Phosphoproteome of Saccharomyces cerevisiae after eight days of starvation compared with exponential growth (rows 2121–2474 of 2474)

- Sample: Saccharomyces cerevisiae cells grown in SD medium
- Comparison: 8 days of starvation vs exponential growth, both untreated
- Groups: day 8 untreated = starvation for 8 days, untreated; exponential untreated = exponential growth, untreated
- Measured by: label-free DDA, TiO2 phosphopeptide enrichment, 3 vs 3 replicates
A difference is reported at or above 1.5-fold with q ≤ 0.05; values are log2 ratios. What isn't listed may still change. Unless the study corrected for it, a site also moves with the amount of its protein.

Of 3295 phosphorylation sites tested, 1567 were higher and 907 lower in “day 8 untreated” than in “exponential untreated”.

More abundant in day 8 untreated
- YER079W S57 [P40052] [+1.2, 3/3 agree, q=0.01]
- SBE22 S45 [P38814] [+1.2, 3/3 agree, q=0.01]
- YER079W S60 [P40052] [+1.2, 3/3 agree, q=0.02]
- TFB6 S109 [Q08816] [+1.2, 2/2 agree, q=0.02]
- SYP1 S390 [P25623] [+1.1, 3/3 agree, q=0.03]
- RCN2 S156 [Q12044] [+1.1, 3/3 agree, q=0.01]
- BOI2 S667 [P39969] [+1.1, 3/3 agree, q=0.002]
- DED1 S539 [P06634] [+1.1, 3/3 agree, q=0.02]
- TTI1 S817 [P36097] [+1.1, 2/2 agree, q=0.03]
- SOK1 S53 [P40317] [+1.1, 2/2 agree, q=0.03]
- CUE5 S21 [Q08412] [+1.1, 3/3 agree, q=0.01]
- NOG2 S126 [P53742] [+1.1, 3/3 agree, q=0.04]
- PRP21 S250 [P32524] [+1.1, 3/3 agree, q=0.04]
- MTC4 T282 [P38335] [+1.1, 2/2 agree, q=0.04]
- NOT5 S377 [Q12514] [+1.1, 3/3 agree, q=0.04]
- EIS1 S27 [Q05050] [+1.1, 3/3 agree, q=0.02]
- ECM21 S1035 [P38167] [+1.1, 3/3 agree, q=0.02]
- OSH3 T352 [P38713] [+1.1, 3/3 agree, q=0.03]
- RPP2A S49 [P05319] [+1.1, 3/3 agree, q=0.02]
- CHD1 S36 [P32657] [+1.1, 3/3 agree, q=0.03]
- MSL5 S376 [Q12186] [+1.1, 3/3 agree, q=0.03]
- RPH1 S689 [P39956] [+1.0, 2/2 agree, q=0.02]
- ADR1 S325 [P07248] [+1.0, 2/2 agree, q=0.01]
- NOT3 S324 [P06102] [+1.0, 3/3 agree, q=0.004]
- KCS1 S646 [Q12494] [+1.0, 3/3 agree, q=0.009]
- TAF5 S787 [P38129] [+1.0, 3/3 agree, q=0.02]
- RTS1 S263 [P38903] [+1.0, 3/3 agree, q=0.02]
- YCK2 S455 [P23292] [+1.0, 3/3 agree, q=0.002]
- VMA1 S346 [P17255] [+1.0, 3/3 agree, q=0.02]
- TDH3 T151 [P00359] [+1.0, 2/2 agree, q=0.01]
- UIP4 S140 [Q08926] [+1.0, 3/3 agree, q=0.02]
- YMR181C T2 [Q03231] [+1.0, 3/3 agree, q=0.01]
- FRA1 S69 [Q07825] [+1.0, 3/3 agree, q=0.04]
- JIP4 S360 [Q03361] [+1.0, 3/3 agree, q=0.009]
- YMR124W S356 [P39523] [+1.0, 3/3 agree, q=0.03]
- HPR1 S227 [P17629] [+1.0, 2/2 agree, q=0.03]
- EIS1 S23 [Q05050] [+1.0, 3/3 agree, q=0.01]
- RPH1 S557 [P39956] [+1.0, 3/3 agree, q=0.02]
- TPM2 S45 [P40414] [+1.0, 3/3 agree, q=0.02]
- MDG1 S297 [P53885] [+1.0, 2/2 agree, q=0.03]
- RDI1 S40 [Q12434] [+1.0, 3/3 agree, q=0.04]
- TEF1 S289 [P02994] [+1.0, 3/3 agree, q=0.05]
- NUP2 S20 [P32499] [+1.0, 3/3 agree, q=0.02]
- VTC3 S622 [Q02725] [+1.0, 3/3 agree, q=0.008]
- RPA14 S121 [P50106] [+1.0, 3/3 agree, q=0.02]
- VAC8 S16 [P39968] [+1.0, 3/3 agree, q=0.009]
- YEF3 T972 [P16521] [+0.9, 3/3 agree, q=0.007]
- SSA1 S545 [P10591] [+0.9, 3/3 agree, q=0.03]
- SGN1 S229 [P40561] [+0.9, 3/3 agree, q=0.02]
- CRP1 S390 [P38845] [+0.9, 3/3 agree, q=0.03]
- VPS13 S1364 [Q07878] [+0.9, 3/3 agree, q=0.03]
- EDE1 T245 [P34216] [+0.9, 3/3 agree, q=0.009]
- SLA2 T296 [P33338] [+0.9, 3/3 agree, q=0.006]
- TGS1 S286 [Q12052] [+0.9, 3/3 agree, q=0.02]
- AIM21 S183 [P40563] [+0.9, 3/3 agree, q=0.004]
- CHD1 T1302 [P32657] [+0.9, 3/3 agree, q=0.03]
- ISF1 S119 [P32488] [+0.9, 3/3 agree, q=0.01]
- CUE5 T346 [Q08412] [+0.9, 3/3 agree, q=0.03]
- SLA2 T294 [P33338] [+0.9, 3/3 agree, q=0.01]
- TDH3 T199 [P00359] [+0.9, 3/3 agree, q=0.04]
- KCS1 S537 [Q12494] [+0.9, 3/3 agree, q=0.03]
- KEL1 S1161 [P38853] [+0.9, 3/3 agree, q=0.02]
- LYS20 T396 [P48570] [+0.9, 3/3 agree, q=0.02]
- STE20 T203 [Q03497] [+0.9, 3/3 agree, q=0.01]
- SFL1 T595 [P20134] [+0.9, 3/3 agree, q=0.03]
- ZRG8 S403 [P40021] [+0.9, 3/3 agree, q=0.04]
- NET1 T676 [P47035] [+0.8, 3/3 agree, q=0.02]
- INP52 S1148 [P50942] [+0.8, 3/3 agree, q=0.02]
- PUF3 S207 [Q07807] [+0.8, 3/3 agree, q=0.05]
- NOC2 S166 [P39744] [+0.8, 3/3 agree, q=0.02]
- PDR3 S265 and/or S266 [P33200] [+0.8, 3/3 agree, q=0.01]
- YGR126W S155 [P53274] [+0.8, 3/3 agree, q=0.02]
- ISF1 S135 [P32488] [+0.8, 3/3 agree, q=0.03]
- PUF3 S515 [Q07807] [+0.8, 3/3 agree, q=0.04]
- REG1 S576 [Q00816] [+0.8, 3/3 agree, q=0.01]
- MPP10 S176 [P47083] [+0.8, 3/3 agree, q=0.02]
- DHH1 S14 [P39517] [+0.8, 3/3 agree, q=0.02]
- HSE1 S162 [P38753] [+0.8, 3/3 agree, q=0.02]
- RPN8 S314 [Q08723] [+0.8, 3/3 agree, q=0.02]
- RSC3 S236 [Q06639] [+0.8, 3/3 agree, q=0.03]
- EBP2 S32 [P36049] [+0.7, 3/3 agree, q=0.03]
- NCL1 S424 [P38205] [+0.7, 3/3 agree, q=0.03]
- GIP4 S495 [P39732] [+0.7, 3/3 agree, q=0.03]
- SLA1 T993 [P32790] [+0.7, 3/3 agree, q=0.03]
- CRP1 S394 [P38845] [+0.7, 3/3 agree, q=0.03]
- TCO89 S141 [Q08921] [+0.7, 3/3 agree, q=0.04]
- EAP1 T391 [P36041] [+0.7, 3/3 agree, q=0.02]
- GLC8 S184 [P41818] [+0.7, 3/3 agree, q=0.02]
- SSE1 S384 [P32589] [+0.7, 3/3 agree, q=0.04]
- YCK2 T70 [P23292] [+0.7, 3/3 agree, q=0.04]
- RPS3 T231 [P05750] [+0.7, 3/3 agree, q=0.03]
- ENT2 S167 [Q05785] [+0.7, 3/3 agree, q=0.03]
- TIF6 S231 [Q12522] [+0.6, 3/3 agree, q=0.04]

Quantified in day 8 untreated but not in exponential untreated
- NEO1 S144 [P40527] [3/3 replicates]
- YML082W S172 [Q04533] [3/3 replicates]
- SET1 T875 [P38827] [3/3 replicates]
- TCO89 T82 and/or S84 [Q08921] [3/3 replicates]
- GUA1 S132 [P38625] [3/3 replicates]
- SIP1 S388 [P32578] [3/3 replicates]
- ATG31 S116 [Q12421] [3/3 replicates]
- YLR177W S84 [Q06251] [3/3 replicates]
- MRPL49 S146 [P40858] [3/3 replicates]
- CNB1 S145 [P25296] [3/3 replicates]
- YGR126W S182 [P53274] [3/3 replicates]
- SPN1 T120 [Q06505] [3/3 replicates]
- MAM3 S660 and/or S663 [Q12296] [3/3 replicates]
- HAL9 S943 [Q12180] [3/3 replicates]
- MED1 S423 [Q12321] [3/3 replicates]
- YGR237C T638 [P50089] [3/3 replicates]
- SOK1 S259 [P40317] [3/3 replicates]
- ADE1 S128 [P27616] [3/3 replicates]
- CDC34 S9 [P14682] [3/3 replicates]
- LTE1 S271 [P07866] [3/3 replicates]
- PMS1 S408 [P14242] [3/3 replicates]
- GYP6 T110 [P32806] [3/3 replicates]
- CDC39 S2094 [P25655] [3/3 replicates]
- VMA2 S477 [P16140] [3/3 replicates]
- DGR2 S45 [P32330] [3/3 replicates]
- YMR102C S27 [Q03177] [3/3 replicates]
- YNR034W-A T97 [Q3E841] [3/3 replicates]
- GRE1 S162 [Q08969] [3/3 replicates]
- YPK1 S46 [P12688] [3/3 replicates]
- MSI1 S13 [P13712] [3/3 replicates]
- PRP16 S143 [P15938] [3/3 replicates]
- DBF20 S75 [P32328] [3/3 replicates]
- NOT3 S544 [P06102] [3/3 replicates]
- MAG2 S11 [Q06436] [3/3 replicates]
- MSO1 S154 [P53604] [3/3 replicates]
- DEF1 T258 [P35732] [3/3 replicates]
- GAL4 S726 and/or S729 [P04386] [3/3 replicates]
- YGR130C S480 [P53278] [3/3 replicates]
- RPH1 S72 [P39956] [3/3 replicates]
- RPS30B S61 [P0CX34] [3/3 replicates]
- VID27 S421 [P40157] [3/3 replicates]
- HSP26 T48 [P15992] [3/3 replicates]
- IST2 T771 [P38250] [3/3 replicates]
- SPN1 S118 and/or S122 [Q06505] [3/3 replicates]
- LDH1 S14 [P38139] [3/3 replicates]
- HSP26 S115 [P15992] [3/3 replicates]
- SGM1 S130 [P47166] [3/3 replicates]
- PKC1 S609 [P24583] [3/3 replicates]
- BOI2 S373 [P39969] [3/3 replicates]
- HBT1 S661 [Q07653] [3/3 replicates]
- DGR2 S758 [P32330] [3/3 replicates]
- GUS1 S211 [P46655] [3/3 replicates]
- HBT1 S182 [Q07653] [3/3 replicates]
- RPN10 S259 [P38886] [3/3 replicates]
- ACT1 S368 [P60010] [3/3 replicates]
- PMD1 S966 [P32634] [3/3 replicates]
- GLC8 S74 [P41818] [3/3 replicates]
- PAB1 S560 [P04147] [3/3 replicates]
- RPC19 T10 [P28000] [3/3 replicates]
- ENO1 S14 [P00924] [3/3 replicates]
- GIP2 S213 [P40036] [3/3 replicates]
- CTR9 S974 [P89105] [3/3 replicates]
- YTA7 S1290 [P40340] [3/3 replicates]
- PDC1 T522 [P06169] [3/3 replicates]
- BLM10 S45 [P43583] [3/3 replicates]
- JJJ2 S101 [P46997] [3/3 replicates]
- HBT1 T1039 [Q07653] [3/3 replicates]
- SEC31 T842 [P38968] [3/3 replicates]
- SDH8 T60 [P38345] [3/3 replicates]
- RTN1 S206 [Q04947] [3/3 replicates]
- RTN2 S370 [Q12443] [3/3 replicates]
- SSA3 S555 [P09435] [3/3 replicates]
- CHC1 T1651 [P22137] [3/3 replicates]
- SSA4 S552 [P22202] [3/3 replicates]
- HBT1 S43 [Q07653] [3/3 replicates]
- SSA1 T492 [P10591] [3/3 replicates]
- MLS1 T157 [P30952] [3/3 replicates]
- MON1 S130 [P53129] [3/3 replicates]
- EDE1 S853 [P34216] [3/3 replicates]
- YGR237C S234 [P50089] [3/3 replicates]
- SAP1 S460 [P39955] [3/3 replicates]
- TIF4632 S185 and/or S187 and/or T189 [P39936] [3/3 replicates]
- YAT2 S784 and/or S786 [P40017] [3/3 replicates]
- GID7 S423 [P25569] [3/3 replicates]
- SEC18 T15 [P18759] [3/3 replicates]
- ECM21 S775 [P38167] [3/3 replicates]
- SEC16 S358 [P48415] [3/3 replicates]
- SKY1 S419 [Q03656] [3/3 replicates]
- KAR2 S591 [P16474] [3/3 replicates]
- SIP2 T49 [P34164] [3/3 replicates]
- MDM34 S454 [P53083] [3/3 replicates]
- YGR250C S690 [P53316] [3/3 replicates]
- ABF1 S587 [P14164] [3/3 replicates]
- CAF120 S510 [P53836] [3/3 replicates]
- TDA1 T366 [Q03533] [3/3 replicates]
- RRP5 T47 [Q05022] [3/3 replicates]
- TDA1 S483 [Q03533] [3/3 replicates]
- BOI1 T158 [P38041] [3/3 replicates]
- VMA1 S120 [P17255] [3/3 replicates]
- VPS13 T1379 [Q07878] [3/3 replicates]
- VTS1 S14 [Q08831] [3/3 replicates]
- SEC7 T334 [P11075] [3/3 replicates]
- CYS4 S51 [P32582] [3/3 replicates]
- YNL194C T293 [P40169] [3/3 replicates]
- HAL1 T191 [Q01766] [3/3 replicates]
- EAF3 S172 and/or S176 [Q12432] [3/3 replicates]
- TAL1 S238 [P15019] [3/3 replicates]
- SRP68 S23 [P38687] [3/3 replicates]
- ABF1 S207 [P14164] [3/3 replicates]
- JIP4 S652 [Q03361] [3/3 replicates]
- JIP4 S649 [Q03361] [3/3 replicates]
- TDH3 T251 [P00359] [3/3 replicates]
- PAT1 S255 [P25644] [3/3 replicates]
- ECM21 S519 [P38167] [3/3 replicates]
- NCE102 T162 [Q12207] [3/3 replicates]
- FAR11 S939 [P53917] [3/3 replicates]
- TPM2 S157 [P40414] [3/3 replicates]
- STE13 S13 [P33894] [3/3 replicates]
- HEM25 S86 [Q07534] [3/3 replicates]
- ARB1 S316 [P40024] [3/3 replicates]
- CYR1 S168 [P08678] [3/3 replicates]
- YKL050C S532 [P35736] [3/3 replicates]
- VPS27 S157 [P40343] [3/3 replicates]
- SEC9 S315 [P40357] [3/3 replicates]
- EIS1 S752 [Q05050] [3/3 replicates]
- HSC82 S615 [P15108] [3/3 replicates]
- PSK1 S949 [P31374] [3/3 replicates]
- RIM15 T704 [P43565] [3/3 replicates]
- CUB1 S293 [Q08977] [3/3 replicates]
- TIF4631 S140 [P39935] [3/3 replicates]
- SSE2 S449 [P32590] [3/3 replicates]
- ABP140 T292 [Q08641] [3/3 replicates]
- RPL8B S126 [P29453] [3/3 replicates]
- RAD2 S118 [P07276] [3/3 replicates]
- TCO89 S762 [Q08921] [3/3 replicates]
- ISF1 S157 [P32488] [3/3 replicates]
- IES1 T535 [P43579] [3/3 replicates]
- RGA2 S277 [Q06407] [3/3 replicates]
- PBI2 T2 [P0CT04] [3/3 replicates]
- YMR178W S263 [Q03219] [3/3 replicates]
- TCB1 T1147 [Q12466] [3/3 replicates]
- RTT103 S136 [Q05543] [3/3 replicates]
- RPS1A T245 [P33442] [3/3 replicates]
- IGD1 S175 [P43598] [3/3 replicates]
- NTH1 T58 [P32356] [3/3 replicates]
- PGK1 S86 [P00560] [3/3 replicates]
- APL6 S639 [P46682] [3/3 replicates]
- HBT1 S174 [Q07653] [3/3 replicates]
- CYS4 S67 [P32582] [3/3 replicates]
- ATG9 S899 [Q12142] [3/3 replicates]
- UBP9 T719 [P39967] [3/3 replicates]
- DNF3 S651 [Q12674] [3/3 replicates]
- VPS4 S356 [P52917] [3/3 replicates]
- ROM2 S223 [P51862] [3/3 replicates]
- YJR154W S92 [P47181] [3/3 replicates]
- MYO5 S973 [Q04439] [3/3 replicates]
- DED1 S55 [P06634] [3/3 replicates]
- REP2 T241 [P03872] [3/3 replicates]
- BNI5 T257 [P53890] [3/3 replicates]
- IFH1 S41 [P39520] [3/3 replicates]
- HSE1 S365 [P38753] [3/3 replicates]
- RSC8 S44 [P43609] [3/3 replicates]
- PGK1 S62 [P00560] [3/3 replicates]
- NOP8 S306 [Q08287] [3/3 replicates]
- DED1 T166 [P06634] [3/3 replicates]
- BOP3 S216 [P53958] [3/3 replicates]
- ORC4 S9 [P54791] [3/3 replicates]
- MTC5 S954 [Q03897] [3/3 replicates]
- NQM1 S279 [P53228] [3/3 replicates]
- RVS167 T271 [P39743] [3/3 replicates]
- CAB4 S259 [P53332] [3/3 replicates]
- AVO1 S509 [Q08236] [3/3 replicates]
- YFR016C T670 [P43597] [3/3 replicates]
- GND1 S158 [P38720] [3/3 replicates]
- LSP1 S37 [Q12230] [3/3 replicates]
- YNK1 S27 [P36010] [3/3 replicates]
- HCH1 S49 [P53834] [3/3 replicates]
- IES1 S574 [P43579] [3/3 replicates]
- YPR127W S245 [Q06494] [3/3 replicates]
- YLR361C-A S80 [Q3E795] [3/3 replicates]
- YGR126W S179 [P53274] [3/3 replicates]
- RPS1B S169 [P23248] [3/3 replicates]
- IST2 T850 and/or T853 [P38250] [3/3 replicates]
- SWI6 S160 [P09959] [3/3 replicates]
- PAI3 S48 [P01094] [3/3 replicates]
- GIP3 S281 [Q03016] [3/3 replicates]
- YKL050C S184 [P35736] [3/3 replicates]
- HBT1 T731 [Q07653] [3/3 replicates]
- ROM1 S183 [P53046] [3/3 replicates]
- TPS2 S271 [P31688] [3/3 replicates]
- CYR1 S234 [P08678] [3/3 replicates]
- TDH3 Y253 [P00359] [3/3 replicates]
- PKC1 S623 [P24583] [3/3 replicates]
- RPH1 S652 [P39956] [3/3 replicates]
- BEM3 S488 [P32873] [3/3 replicates]
- GRE1 S141 [Q08969] [3/3 replicates]

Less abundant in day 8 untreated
- GRH1 S358 [Q04410] [-1.1, 2/2 agree, q=0.04]
- CDC15 S946 [P27636] [-1.1, 3/3 agree, q=0.05]
- STE20 S169 [Q03497] [-1.1, 3/3 agree, q=0.02]
- GIP4 S570 [P39732] [-1.0, 3/3 agree, q=0.002]
- AME1 S101 [P38313] [-1.0, 3/3 agree, q=0.01]
- BRE5 S282 [P53741] [-1.0, 3/3 agree, q=0.02]
- FPK1 S414 [P53739] [-1.0, 3/3 agree, q=0.005]
- BUD14 S655 [P27637] [-1.0, 2/2 agree, q=0.04]
- GIS4 S731 [Q04233] [-1.0, 3/3 agree, q=0.006]
- CMK1 S429 [P27466] [-1.0, 2/2 agree, q=0.05]
- SVL3 S551 [Q03088] [-1.0, 3/3 agree, q=0.007]
- UBX7 S388 [P38349] [-1.0, 3/3 agree, q=0.02]
- PPZ2 S299 [P33329] [-1.0, 3/3 agree, q=0.01]
- ECM21 S1039 [P38167] [-1.0, 3/3 agree, q=0.02]
- LDB17 S466 [Q12342] [-1.0, 3/3 agree, q=0.01]
- DPP1 S285 [Q05521] [-1.0, 3/3 agree, q=0.01]
- SSF1 T301 [P38789] [-1.0, 3/3 agree, q=0.008]
- AVO2 S273 [Q04749] [-1.0, 3/3 agree, q=0.04]
- ENP2 S671 and/or S672 [P48234] [-1.0, 3/3 agree, q=0.02]
- YBT1 S952 [P32386] [-1.0, 2/2 agree, q=0.03]
- ATG13 S355 [Q06628] [-1.0, 3/3 agree, q=0.01]
- CET1 S15 [O13297] [-1.0, 2/2 agree, q=0.04]
- MIH1 S417 [P23748] [-1.0, 3/3 agree, q=0.01]
- PEA2 S226 [P40091] [-0.9, 3/3 agree, q=0.007]
- ENO1 S188 [P00924] [-0.9, 3/3 agree, q=0.008]
- ARB1 S43 [P40024] [-0.9, 3/3 agree, q=0.03]
- IST2 T701 [P38250] [-0.9, 3/3 agree, q=0.01]
- HBS1 S124 [P32769] [-0.9, 3/3 agree, q=0.02]
- YLR257W S137 [Q06146] [-0.9, 3/3 agree, q=0.03]
- NBP2 S196 [Q12163] [-0.9, 3/3 agree, q=0.05]
- VPS72 S472 [Q03388] [-0.9, 3/3 agree, q=0.02]
- DCP2 S679 [P53550] [-0.9, 3/3 agree, q=0.02]
- UBP1 S531 [P25037] [-0.9, 3/3 agree, q=0.005]
- PIN4 S653 [P34217] [-0.9, 3/3 agree, q=0.005]
- RCR2 S189 [Q03446] [-0.9, 3/3 agree, q=0.005]
- PMD1 S989 [P32634] [-0.9, 3/3 agree, q=0.02]
- SDS24 S94 [P38314] [-0.9, 3/3 agree, q=0.01]
- MRE11 S560 [P32829] [-0.9, 3/3 agree, q=0.04]
- FKH2 S818 [P41813] [-0.9, 3/3 agree, q=0.03]
- ASK10 S1045 [P48361] [-0.9, 3/3 agree, q=0.05]
- RSC30 S152 [P38781] [-0.9, 3/3 agree, q=0.02]
- NPL3 S224 [Q01560] [-0.9, 3/3 agree, q=0.01]
- PMD1 S1356 [P32634] [-0.9, 3/3 agree, q=0.03]
- KRE29 S81 [P40026] [-0.9, 3/3 agree, q=0.02]
- MAK11 S380 [P20484] [-0.8, 3/3 agree, q=0.01]
- BUD22 T257 [Q04347] [-0.8, 3/3 agree, q=0.02]
- TY1B-PL S38 [Q12414] [-0.8, 3/3 agree, q=0.01]
- YBR225W S533 [P38321] [-0.8, 3/3 agree, q=0.03]
- FAS2 S555 [P19097] [-0.8, 3/3 agree, q=0.03]
- BLM10 S29 [P43583] [-0.8, 3/3 agree, q=0.02]
- GAT1 S270 [P43574] [-0.8, 3/3 agree, q=0.03]
- PSK1 S1023 [P31374] [-0.8, 2/2 agree, q=0.04]
- VTS1 S311 [Q08831] [-0.8, 3/3 agree, q=0.009]
- KIN1 S764 [P13185] [-0.8, 3/3 agree, q=0.009]
- YCK1 S522 [P23291] [-0.8, 3/3 agree, q=0.03]
- PIL1 S45 [P53252] [-0.8, 3/3 agree, q=0.03]
- BUD22 S285 [Q04347] [-0.8, 3/3 agree, q=0.02]
- NUP2 S165 [P32499] [-0.7, 3/3 agree, q=0.04]
- BRR2 S403 [P32639] [-0.7, 3/3 agree, q=0.04]
- PIN4 S638 [P34217] [-0.7, 3/3 agree, q=0.02]
- MRD1 S264 [Q06106] [-0.7, 3/3 agree, q=0.04]
- NUM1 S2197 [Q00402] [-0.7, 3/3 agree, q=0.03]
- PAH1 S814 [P32567] [-0.7, 3/3 agree, q=0.05]
- NRG1 S163 [Q03125] [-0.7, 3/3 agree, q=0.04]
- PIN4 S655 [P34217] [-0.6, 3/3 agree, q=0.04]